Family with sequence similarity 98, member C (Fam98c), Mus musculus

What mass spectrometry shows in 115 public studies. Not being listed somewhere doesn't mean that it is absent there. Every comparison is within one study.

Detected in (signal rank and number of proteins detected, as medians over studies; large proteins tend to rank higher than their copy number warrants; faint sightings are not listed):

- proximal colon — rank 950 of 5900 (1 study)
- distal colon — rank 1000 of 6000 (1 study)
- ileum — rank 1200 of 6100 (1 study)
- mini-oocytes — rank 1400 of 6000 (1 study)
- intestine — rank 1700 of 7600 (3 studies, 1600 to 2600)
- Ba/F3 cells — rank 1800 of 4900 (1 study)
- intestinal crypts — rank 1800 of 4100 (1 study)
- small intestine — rank 2000 of 5200 (1 study)
- pancreas — rank 2600 of 7900 (1 study)
- full-grown oocytes — rank 2000 of 4200 (1 study)
- intestinal epithelial cells — rank 2600 of 7300 (1 study)
- colon — rank 2500 of 6100 (2 studies, 2000 to 3100)
- small intestine epithelium — rank 2300 of 4900 (1 study)
- glomeruli — rank 3300 of 9700 (1 study)
- Th2 cells — rank 2900 of 7200 (1 study)
- large intestine — rank 2900 of 7300 (1 study)
- skeletal muscle — rank 2500 of 5100 (2 studies, 1800 to 3200)
- midbrain — rank 2600 of 5100 (1 study)
- kidney tubules — rank 2800 of 6100 (2 studies, 2500 to 3100)
- cultured microglia — rank 3200 of 7000 (1 study)
- lung — rank 3400 of 7900 (5 studies, 2500 to 3800)
- thymus — rank 3400 of 8000 (1 study)
- kidney — rank 3400 of 7900 (5 studies, 2000 to 4000)
- quadriceps muscle — rank 2700 of 4700 (2 studies, 1700 to 3700)
- hippocampal neurons — rank 3400 of 7300 (2 studies, 3100 to 3700)
- liver endothelial cells — rank 2600 of 4100 (1 study)
- liver — rank 3100 of 5800 (25 studies, middle half 2400 to 3400)
- AML cells — rank 3100 of 5600 (1 study)
- CD4+ T cells — rank 3500 of 7100 (3 studies, 3500 to 3900)
- bone marrow-derived macrophages — rank 3300 of 6400 (2 studies, 3300 to 3400)
- alveolar type 2 cells — rank 2600 of 3700 (1 study)
- peritoneal macrophages — rank 3500 of 6800 (1 study)
- stomach — rank 3700 of 7700 (3 studies, 3400 to 4300)
- heart — rank 3500 of 6800 (2 studies, 3200 to 3900)
- mast cells — rank 3500 of 6600 (1 study)
- thoracic aorta — rank 3900 of 7900 (1 study)
- adipose tissue — rank 3600 of 6500 (1 study)
- prefrontal cortex — rank 3500 of 6200 (1 study)
- hypothalamus — rank 3600 of 6300 (1 study)
- liver sinusoidal endothelial cells — rank 3700 of 6500 (1 study)
- testis — rank 3900 of 7200 (4 studies, 1500 to 7100)
- cerebral cortex — rank 4100 of 7900 (2 studies)
- retina — rank 3500 of 5800 (1 study)
- lung fibroblasts — rank 3900 of 7100 (1 study)
- blood progenitor cells — rank 4200 of 8300 (1 study)
- spleen — rank 4200 of 7900 (4 studies, 4100 to 4600)
- gastruloids — rank 3300 of 5000 (1 study)
- cortex — rank 3900 of 6700 (1 study)
- hepatocytes — rank 4000 of 7100 (2 studies, 3600 to 4400)
- brain — rank 4200 of 7800 (5 studies, 3800 to 5100)
- IMG microglial cells — rank 4300 of 8100 (1 study)
- embryonic stem cells — rank 4100 of 7200 (3 studies, 3200 to 4700)
- pancreatic islets — rank 4100 of 7200 (2 studies, 3900 to 4400)
- activated B cells — rank 4300 of 7800 (2 studies, 3800 to 4800)
- cytotoxic T cells — rank 4100 of 6800 (2 studies, 4000 to 4100)
- MIN6 cells — rank 4500 of 8300 (1 study)
- NSC-34 cells — rank 4000 of 6300 (1 study)
- hippocampus — rank 4300 of 7200 (4 studies, 3900 to 5200)
- cardiomyocytes — rank 3700 of 5500 (1 study)
- preosteoclasts — rank 3700 of 5600 (1 study)
- blood myeloid cells — rank 3900 of 6000 (1 study)
- hematopoietic progenitor cells — rank 4100 of 6600 (1 study)
- N9 microglia — rank 4100 of 6300 (1 study)
- cortical neurons — rank 4800 of 8600 (1 study)
- lymph node T cells — rank 4300 of 7000 (1 study)
- neural progenitor cells — rank 4100 of 6300 (1 study)
- gonadal white adipocytes — rank 4600 of 7600 (1 study)
- CD8+ T cells — rank 4400 of 7100 (3 studies, 3500 to 5100)
- cortical astrocytes — rank 4400 of 6500 (1 study)
- primary neurons — rank 5200 of 9200 (1 study)
- brain endothelial cells — rank 4600 of 7200 (1 study)
- B cells — rank 4200 of 6000 (1 study)
- bone marrow — rank 4700 of 7600 (2 studies, 4300 to 5200)
- pancreatic cancer cells — rank 4600 of 7100 (1 study)
- pluripotent stem cells — rank 4600 of 7000 (1 study)
- splenic red pulp macrophages — rank 4500 of 6400 (1 study)
- kidney glomerulus — rank 5300 of 8800 (1 study)
- thalamus — rank 5600 of 8800 (1 study)

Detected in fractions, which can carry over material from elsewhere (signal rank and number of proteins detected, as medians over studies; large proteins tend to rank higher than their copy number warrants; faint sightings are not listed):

- liver, nuclear extract — rank 1800 of 6500 (1 study)
- kidney, nuclear extract — rank 2000 of 7200 (1 study)

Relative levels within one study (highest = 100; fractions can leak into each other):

- microglia 100, cultured microglia 77, BV-2 cells 5
- skeletal muscle 100, small intestine 37, large intestine 26, liver 19, down to gonadal adipose tissue 10

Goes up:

- brain of C57BL/6J mice | 4 weeks vs 1 week of age | 1.6-fold (n=9)
- quiescent primary lung fibroblasts from mice, grown to confluence in culture | 32 °C vs 37 °C, both in 350 mOsm/l medium | 1.3-fold (n=2)
- oocyte-like cells (mini-oocytes) induced in culture from mouse embryonic stem cells vs fully grown oocytes collected from ovaries of mice | 4F mini-oocytes (day 21) vs in vivo fully grown oocytes | 2.3-fold (n=3)

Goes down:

- primary B cells from mouse lymph nodes | activated vs naive | 1.7-fold (n=3)
- CD19+ B cells sorted from lymph nodes of adult C57BL/6 mice | LPS and IL-4 (24 h) vs naive | 1.5-fold (n=3)
- B cells purified from lymph nodes of adult C57BL/6 mice | anti-CD40 (40 h) vs naive | 2.3-fold (n=3)
- B cells purified from lymph nodes of adult C57BL/6 mice | anti-CD40 + IL-4 (40 h) vs naive | 2.1-fold (n=3)
- B cells purified from lymph nodes of adult C57BL/6 mice | anti-IgM (40 h) vs naive | 1.9-fold (n=3)
- B cells purified from lymph nodes of adult C57BL/6 mice | anti-IgM + anti-CD40 (40 h) vs naive | 2.4-fold (n=3)
- B cells purified from lymph nodes of adult C57BL/6 mice | anti-IgM + anti-CD40 + IL-4 (40 h) vs naive | 1.8-fold (n=3)
- CD8+ T cells from wild-type mice | CD3/CD28 stimulation for 48 h vs not stimulated, Foxk1 knockout | 1.9-fold (n=4)
- mouse E14Tg2a embryonic stem cells | serum/LIF steady state vs 2iL ground state | quantified only in 2iL ground state (n=3)
- mouse E14Tg2a embryonic stem cells | 2iL to serum/LIF for 1 day vs 2iL | quantified only in 2iL ground state (n=3)
- mouse E14Tg2a embryonic stem cells | 2iL to serum/LIF for 3 days vs 2iL | quantified only in 2iL ground state (n=3)
- epiblast-like cells differentiated for 48 h from mouse J1 embryonic stem cells vs naive mouse J1 embryonic stem cells cultured in 2i/LIF | epiblast-like cells (48 h differentiation) vs naive embryonic stem cells, both wild type | 1.5-fold (n=3)
- mouse embryonic stem cell-derived gastruloids | 120 h vs 0 h | 1.5-fold (n=3)
- intestinal epithelial cells isolated from the colon of mice | wild-type Citrobacter rodentium infection vs uninfected | 1.5-fold (n=2)
- macrophages differentiated in culture from mouse Hoxb8 progenitors with M-CSF | LPS (100 ng/ml, 24 h) vs untrained | 1.9-fold (n=4)
- oocytes isolated from mouse ovaries | postnatal day 5 vs day 2 | 2.2-fold (n=6)

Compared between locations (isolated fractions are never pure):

- Mus musculus | kidney vs brain | 1.6-fold higher (n=2)
- Mus musculus | liver vs brain | 1.5-fold higher (n=2)
- Mus musculus nuclear extract | lung vs liver, ZT7 | 2.2-fold lower (n=3)
- Mus musculus | pDC vs cDC1 | 3.1-fold higher (n=4)

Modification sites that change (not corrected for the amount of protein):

- S129 phosphorylation (E9PYD1): hippocampus of adult male C57BL/6N mice | pilocarpine-induced status epilepticus vs mock treatment, both 4 h after, diazepam given to both | 1.6-fold lower (n=4)
- S129 phosphorylation (E9PYD1): quiescent primary lung fibroblasts from mice, grown to confluence in culture | 32 °C vs 37 °C, both in 350 mOsm/l medium | 1.6-fold higher (n=2)